Olfm1 (Noelin), Rattus norvegicus

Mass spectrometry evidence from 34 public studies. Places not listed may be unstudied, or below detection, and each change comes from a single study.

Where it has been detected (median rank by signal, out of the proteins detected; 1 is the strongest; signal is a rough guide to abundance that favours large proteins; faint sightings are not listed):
- lateral septum | no. 950 of 3800 (1 study)
- visual cortex | no. 670 of 1900 (1 study)
- nucleus accumbens | no. 1300 of 5900 (2 studies, 1200 to 1300)
- medial prefrontal cortex | no. 1200 of 4500 (1 study)
- hippocampus | no. 1300 of 4400 (9 studies, middle half 1100 to 1900)
- neocortex | no. 1200 of 3300 (1 study)
- medial amygdala | no. 1500 of 4500 (1 study)
- brain | no. 1500 of 3300 (5 studies, 940 to 1800)
- cerebral cortex | no. 1700 of 3900 (1 study)
- INS-1E cells | no. 3100 of 10000 (1 study)
- frontal cortex | no. 2400 of 5800 (2 studies, 2200 to 2600)
- spinal cord | no. 2400 of 5700 (2 studies, 2200 to 2600)
- cerebellum molecular layer | no. 2700 of 5100 (1 study)
- neurointermediate lobe of pituitary | no. 3300 of 7400 (2 studies, 3100 to 3500)
- cortical neurons | no. 2900 of 4700 (1 study)
- cultured neuronal cells | no. 3900 of 6300 (1 study)

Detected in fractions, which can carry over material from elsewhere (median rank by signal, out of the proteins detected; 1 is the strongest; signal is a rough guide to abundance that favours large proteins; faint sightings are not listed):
- cortical neurons, cell surface | no. 54 of 830 (1 study)
- cultured neuronal cells, culture medium | no. 120 of 2900 (1 study)
- PC12 cells, culture medium | no. 340 of 1600 (2 studies, 310 to 370)
- hippocampus, synaptosomes | no. 630 of 2100 (1 study)
- frontal cortex, synaptosomes | no. 1600 of 6700 (1 study)
- INS-1E cells, membranes | no. 2000 of 9300 (1 study)
- INS-1E cells, nucleus | no. 2600 of 9300 (1 study)

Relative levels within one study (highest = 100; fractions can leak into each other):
- fractions of INS-1E cells: membranes 100, nucleus 71, whole 55, cytoplasm 7

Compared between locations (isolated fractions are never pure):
- Rattus norvegicus brain | synaptic vesicle fraction vs synaptosome fraction | 2.8× lower (n=3)
- Rattus norvegicus INS-1E cells | cytoplasm vs total lysate | 12× lower (n=3)
- Rattus norvegicus | liver vs brain | quantified only in brain (n=8, technical repeats)